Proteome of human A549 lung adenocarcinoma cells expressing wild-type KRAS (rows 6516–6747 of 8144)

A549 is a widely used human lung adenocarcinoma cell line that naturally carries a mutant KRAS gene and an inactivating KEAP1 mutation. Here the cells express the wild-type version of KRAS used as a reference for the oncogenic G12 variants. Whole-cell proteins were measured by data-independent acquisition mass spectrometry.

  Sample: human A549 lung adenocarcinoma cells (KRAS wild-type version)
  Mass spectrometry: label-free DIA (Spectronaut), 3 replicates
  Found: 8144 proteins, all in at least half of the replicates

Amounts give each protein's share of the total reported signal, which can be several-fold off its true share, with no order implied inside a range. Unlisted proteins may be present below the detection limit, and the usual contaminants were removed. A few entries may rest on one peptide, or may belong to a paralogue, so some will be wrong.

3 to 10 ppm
Symbol,Accession,Name
ABCA3,Q99758,Phospholipid-transporting ATPase ABCA3
ABCC2,Q92887,ATP-binding cassette sub-family C member 2
ABHD13,Q7L211,Protein ABHD13
ABLIM1,O14639,Actin-binding LIM protein 1
ACSM3,Q53FZ2,"Acyl-coenzyme A synthetase ACSM3, mitochondrial"
ACTMAP,Q5BKX5,Actin maturation protease
ADCY9,O60503,Adenylate cyclase type 9
ALG12,Q9BV10,"Dol-P-Man:Man(7)GlcNAc(2)-PP-Dol alpha-1,6-mannosyltransferase"
ALG13,Q9NP73,UDP-N-acetylglucosamine transferase subunit ALG13
ANKRD54,Q6NXT1,Ankyrin repeat domain-containing protein 54
ANKS4B,Q8N8V4,Ankyrin repeat and SAM domain-containing protein 4B
APBA3,O96018,Amyloid-beta A4 precursor protein-binding family A member 3
APOBEC3F,Q8IUX4,DNA dC->dU-editing enzyme APOBEC-3F
APTX,Q7Z2E3,Aprataxin
AR,P10275,Androgen receptor
ARHGAP21,Q5T5U3,Rho GTPase-activating protein 21
ARHGAP26,Q9UNA1,Rho GTPase-activating protein 26
ARHGEF10L,Q9HCE6,Rho guanine nucleotide exchange factor 10-like protein
ASB9,Q96DX5,Ankyrin repeat and SOCS box protein 9
ATF6B,Q99941,Cyclic AMP-dependent transcription factor ATF-6 beta
ATG14,Q6ZNE5,Beclin 1-associated autophagy-related key regulator
B9D1,Q9UPM9,B9 domain-containing protein 1
BBS1,Q8NFJ9,BBSome complex member BBS1
BCL7C,Q8WUZ0,B-cell CLL/lymphoma 7 protein family member C
BFAR,Q9NZS9,Bifunctional apoptosis regulator
BLTP3A,Q6BDS2,Bridge-like lipid transfer protein family member 3A
BRAF,P15056,Serine/threonine-protein kinase B-raf
BRIP1,Q9BX63,Fanconi anemia group J protein
BTBD2,Q9BX70,BTB/POZ domain-containing protein 2
BTD,P43251,Biotinidase
C2orf69,Q8N8R5,Mitochondrial protein C2orf69
C3orf38,Q5JPI3,Uncharacterized protein C3orf38
CACNB3,P54284,Voltage-dependent L-type calcium channel subunit beta-3
CASC3,O15234,Protein CASC3
CBX1,P83916,Chromobox protein homolog 1
CDCP1,Q9H5V8,CUB domain-containing protein 1
CDK13,Q14004,Cyclin-dependent kinase 13
CDK17,Q00537,Cyclin-dependent kinase 17
CEBPZOS,A8MTT3,Protein CEBPZOS
CEP170B,Q9Y4F5,Centrosomal protein of 170 kDa protein B
CHD9,Q3L8U1,Chromodomain-helicase-DNA-binding protein 9
CHPF2,Q9P2E5,Chondroitin sulfate glucuronyltransferase
CHST3,Q7LGC8,Carbohydrate sulfotransferase 3
CHURC1,Q8WUH1,Protein Churchill
CISD3,P0C7P0,"CDGSH iron-sulfur domain-containing protein 3, mitochondrial"
CKAP2L,Q8IYA6,Cytoskeleton-associated protein 2-like
CLDN2,P57739,Claudin-2
CLYBL,Q8N0X4,"Citramalyl-CoA lyase, mitochondrial"
COA1,Q9GZY4,Cytochrome c oxidase assembly factor 1 homolog
COA7,Q96BR5,Cytochrome c oxidase assembly factor 7
COL5A2,P05997,Collagen alpha-2(V) chain
COQ4,Q9Y3A0,"Ubiquinone biosynthesis protein COQ4 homolog, mitochondrial"
CSRP2,Q16527,Cysteine and glycine-rich protein 2
CYB561D2,O14569,Transmembrane reductase CYB561D2
DCAF10,Q5QP82,DDB1- and CUL4-associated factor 10
DDX19B,Q9UMR2,ATP-dependent RNA helicase DDX19B
DDX60,Q8IY21,Probable ATP-dependent RNA helicase DDX60
DEF8,Q6ZN54,Differentially expressed in FDCP 8 homolog
DESI1,Q6ICB0,Desumoylating isopeptidase 1
DNAJC25,Q9H1X3,DnaJ homolog subfamily C member 25
DNAJC5,Q9H3Z4,DnaJ homolog subfamily C member 5
DPY19L3,Q6ZPD9,Protein C-mannosyl-transferase DPY19L3
DUSP29,Q68J44,Dual specificity phosphatase 29
EDARADD,Q8WWZ3,Ectodysplasin-A receptor-associated adapter protein
EFR3B,Q9Y2G0,Protein EFR3 homolog B
ERO1B,Q86YB8,ERO1-like protein beta
ERRFI1,Q9UJM3,ERBB receptor feedback inhibitor 1
FAM111A,Q96PZ2,Serine protease FAM111A
FAM117B,Q6P1L5,Protein FAM117B
FAM185A,Q8N0U4,Protein FAM185A
FAM200C,Q8IZ13,Protein FAM200C
FBXL4,Q9UKA2,F-box/LRR-repeat protein 4
FBXW2,Q9UKT8,F-box/WD repeat-containing protein 2
FDX1,P10109,"Adrenodoxin, mitochondrial"
FEM1A,Q9BSK4,Protein fem-1 homolog A
FEM1B,Q9UK73,Protein fem-1 homolog B
FRA10AC1,Q70Z53,Protein FRA10AC1
FXYD5,Q96DB9,FXYD domain-containing ion transport regulator 5
GABARAPL2,P60520,Gamma-aminobutyric acid receptor-associated protein-like 2
GABRB3,P28472,Gamma-aminobutyric acid receptor subunit beta-3
GDAP2,Q9NXN4,Ganglioside-induced differentiation-associated protein 2
GDPGP1,Q6ZNW5,GDP-D-glucose phosphorylase 1
GKAP1,Q5VSY0,G kinase-anchoring protein 1
GLIPR1,P48060,Glioma pathogenesis-related protein 1
GPR39,O43194,G-protein coupled receptor 39
GPRC5B,Q9NZH0,G-protein coupled receptor family C group 5 member B
GRK5,P34947,G protein-coupled receptor kinase 5
GSDMD,P57764,Gasdermin-D
GTPBP6,O43824,Putative GTP-binding protein 6
HEXIM2,Q96MH2,Protein HEXIM2
HUS1,O60921,Checkpoint protein HUS1
IFI30,P13284,Gamma-interferon-inducible lysosomal thiol reductase
INPP5B,P32019,"Type II inositol 1,4,5-trisphosphate 5-phosphatase"
ITM2B,Q9Y287,Integral membrane protein 2B
JMJD1C,Q15652,Probable JmjC domain-containing histone demethylation protein 2C
JOSD2,Q8TAC2,Josephin-2
KANSL3,Q9P2N6,KAT8 regulatory NSL complex subunit 3
KBTBD4,Q9NVX7,Kelch repeat and BTB domain-containing protein 4
KCTD2,Q14681,BTB/POZ domain-containing protein KCTD2
KCTD21,Q4G0X4,BTB/POZ domain-containing protein KCTD21
KHDC4,Q7Z7F0,KH homology domain-containing protein 4
KIF18B,Q86Y91,Kinesin-like protein KIF18B
KLHL18,O94889,Kelch-like protein 18
LARP1B,Q659C4,La-related protein 1B
LETMD1,Q6P1Q0,LETM1 domain-containing protein 1
LPIN2,Q92539,Phosphatidate phosphatase LPIN2
MAGI3,Q5TCQ9,"Membrane-associated guanylate kinase, WW and PDZ domain-containing protein 3"
MAU2,Q9Y6X3,MAU2 chromatid cohesion factor homolog
MBP,P02686,Myelin basic protein
MCRIP1,C9JLW8,Mapk-regulated corepressor-interacting protein 1
MEN1,O00255,Menin
MGAT5,Q09328,"Alpha-1,6-mannosylglycoprotein 6-beta-N-acetylglucosaminyltransferase A"
MIER2,Q8N344,Mesoderm induction early response protein 2
MIGA1,Q8NAN2,Mitoguardin 1
MLLT11,Q13015,Protein AF1q
MMS22L,Q6ZRQ5,Protein MMS22-like
MPV17,P39210,Mitochondrial inner membrane protein Mpv17
MRM2,Q9UI43,"rRNA methyltransferase 2, mitochondrial"
MRPL42,Q9Y6G3,Large ribosomal subunit protein mL42
MTG2,Q9H4K7,Mitochondrial ribosome-associated GTPase 2
MYL9,P24844,Myosin regulatory light polypeptide 9
MZT2A,Q6P582,Mitotic-spindle organizing protein 2A
NAB2,Q15742,NGFI-A-binding protein 2
NAGPA,Q9UK23,N-acetylglucosamine-1-phosphodiester alpha-N-acetylglucosaminidase
NCOA2,Q15596,Nuclear receptor coactivator 2
NCOA5,Q9HCD5,Nuclear receptor coactivator 5
NDFIP2,Q9NV92,NEDD4 family-interacting protein 2
NEK3,P51956,Serine/threonine-protein kinase Nek3
NEURL4,Q96JN8,Neuralized-like protein 4
NOL7,Q9UMY1,U3 small nucleolar RNA-associated protein NOL7
NOMO1,Q15155,BOS complex subunit NOMO1
OAS1,P00973,2'-5'-oligoadenylate synthase 1
OSGIN1,Q9UJX0,Oxidative stress-induced growth inhibitor 1
OSMR,Q99650,Oncostatin-M-specific receptor subunit beta
P4HA3,Q7Z4N8,Prolyl 4-hydroxylase subunit alpha-3
PANX1,Q96RD7,Pannexin-1
PAPPA,Q13219,Pappalysin-1
PDK3,Q15120,"[Pyruvate dehydrogenase (acetyl-transferring)] kinase isozyme 3, mitochondrial"
PEAK1,Q9H792,Inactive tyrosine-protein kinase PEAK1
PHF19,Q5T6S3,PHD finger protein 19
PHF5A,Q7RTV0,PHD finger-like domain-containing protein 5A
PI4K2B,Q8TCG2,Phosphatidylinositol 4-kinase type 2-beta
PIK3CB,P42338,"Phosphatidylinositol 4,5-bisphosphate 3-kinase catalytic subunit beta isoform"
PIK3R2,O00459,Phosphatidylinositol 3-kinase regulatory subunit beta
PLCD1,P51178,"1-phosphatidylinositol 4,5-bisphosphate phosphodiesterase delta-1"
PMS2P11,Q13670,Putative postmeiotic segregation increased 2-like protein 11
PNPLA8,Q9NP80,Calcium-independent phospholipase A2-gamma
POGLUT3,Q7Z4H8,Protein O-glucosyltransferase 3
POLB,P06746,DNA polymerase beta
POMP,Q9Y244,Proteasome maturation protein
POSTN,Q15063,Periostin
PRDM10,Q9NQV6,PR domain zinc finger protein 10
PRKCZ,Q05513,Protein kinase C zeta type
PRKD1,Q15139,Serine/threonine-protein kinase D1
PRKX,P51817,cAMP-dependent protein kinase catalytic subunit PRKX
PRMT2,P55345,Protein arginine N-methyltransferase 2
PROSER3,Q2NL68,Proline and serine-rich protein 3
PRXL2B,Q8TBF2,Prostamide/prostaglandin F synthase
PSMC3IP,Q9P2W1,Homologous-pairing protein 2 homolog
PSMG4,Q5JS54,Proteasome assembly chaperone 4
PTP4A2,Q12974,Protein tyrosine phosphatase type IVA 2
PYROXD2,Q8N2H3,Pyridine nucleotide-disulfide oxidoreductase domain-containing protein 2
RAB20,Q9NX57,Ras-related protein Rab-20
RAB43,Q86YS6,Ras-related protein Rab-43
RAD51D,O75771,DNA repair protein RAD51 homolog 4
RAPGEF1,Q13905,Rap guanine nucleotide exchange factor 1
REEP2,Q9BRK0,Receptor expression-enhancing protein 2
REXO4,Q9GZR2,RNA exonuclease 4
RFX5,P48382,DNA-binding protein RFX5
RGN,Q15493,Regucalcin
RNASEH1,O60930,Ribonuclease H1
RND3,P61587,Rho-related GTP-binding protein RhoE
RNF13,O43567,E3 ubiquitin-protein ligase RNF13
RNF220,Q5VTB9,E3 ubiquitin-protein ligase RNF220
RNF5,Q99942,E3 ubiquitin-protein ligase RNF5
RRP36,Q96EU6,Ribosomal RNA processing protein 36 homolog
RSL24D1,Q9UHA3,Probable ribosome biogenesis protein RLP24
RTKN,Q9BST9,Rhotekin
RUSC2,Q8N2Y8,AP-4 complex accessory subunit RUSC2
RYR3,Q15413,Ryanodine receptor 3
S1PR3,Q99500,Sphingosine 1-phosphate receptor 3
SETD2,Q9BYW2,Histone-lysine N-methyltransferase SETD2
SH2D3A,Q9BRG2,SH2 domain-containing protein 3A
SH3BP5L,Q7L8J4,SH3 domain-binding protein 5-like
SHARPIN,Q9H0F6,Sharpin
SIK1B,SIK1B,
SIPA1,Q96FS4,Signal-induced proliferation-associated protein 1
SKA1,Q96BD8,SKA complex subunit 1
SLC16A7,O60669,Monocarboxylate transporter 2
SLC23A1,Q9UHI7,Solute carrier family 23 member 1
SLC25A21,Q9BQT8,Mitochondrial 2-oxodicarboxylate carrier
SLC25A35,Q3KQZ1,Solute carrier family 25 member 35
SLC9A7,Q96T83,Sodium/hydrogen exchanger 7
SMOX,Q9NWM0,Spermine oxidase
SNAPC4,Q5SXM2,snRNA-activating protein complex subunit 4
SNX18,Q96RF0,Sorting nexin-18
SOWAHC,Q53LP3,Ankyrin repeat domain-containing protein SOWAHC
SPINDOC,Q9BUA3,Spindlin interactor and repressor of chromatin-binding protein
ST6GAL2,Q96JF0,"Beta-galactoside alpha-2,6-sialyltransferase 2"
STX1A,Q16623,Syntaxin-1A
SYBU,Q9NX95,Syntabulin
SYNGR3,O43761,Synaptogyrin-3
TADA3,O75528,Transcriptional adapter 3
TAF9B,Q9HBM6,Transcription initiation factor TFIID subunit 9B
TAX1BP1,Q86VP1,Tax1-binding protein 1
TBC1D22B,Q9NU19,TBC1 domain family member 22B
TEX30,Q5JUR7,Testis-expressed protein 30
TFPI2,P48307,Tissue factor pathway inhibitor 2
TGFBR2,P37173,TGF-beta receptor type-2
TMEM248,Q9NWD8,Transmembrane protein 248
TMPPE,Q6ZT21,Transmembrane protein with metallophosphoesterase domain
TNFRSF10D,Q9UBN6,Tumor necrosis factor receptor superfamily member 10D
TNRC6B,Q9UPQ9,Trinucleotide repeat-containing gene 6B protein
TOP3B,O95985,DNA topoisomerase 3-beta-1
TOR2A,TOR2A,
TRMT13,Q9NUP7,tRNA:m(4)X modification enzyme TRM13 homolog
TULP3,O75386,Tubby-related protein 3
UBE2J1,Q9Y385,Ubiquitin-conjugating enzyme E2 J1
UBE2L6,O14933,Ubiquitin/ISG15-conjugating enzyme E2 L6
USB1,Q9BQ65,U6 snRNA phosphodiesterase 1
VPS72,Q15906,Vacuolar protein sorting-associated protein 72 homolog
VSIR,Q9H7M9,V-type immunoglobulin domain-containing suppressor of T-cell activation
WDR25,Q64LD2,WD repeat-containing protein 25
WTIP,A6NIX2,Wilms tumor protein 1-interacting protein
YEATS2,Q9ULM3,YEATS domain-containing protein 2
ZCCHC17,Q9NP64,Zinc finger CCHC domain-containing protein 17
ZDHHC24,Q6UX98,Probable palmitoyltransferase ZDHHC24
ZFAND3,Q9H8U3,AN1-type zinc finger protein 3
ZMAT2,Q96NC0,Zinc finger matrin-type protein 2
ZNF277,Q9NRM2,Zinc finger protein 277
ZNF574,Q6ZN55,Zinc finger protein 574
ZNF668,Q96K58,Zinc finger protein 668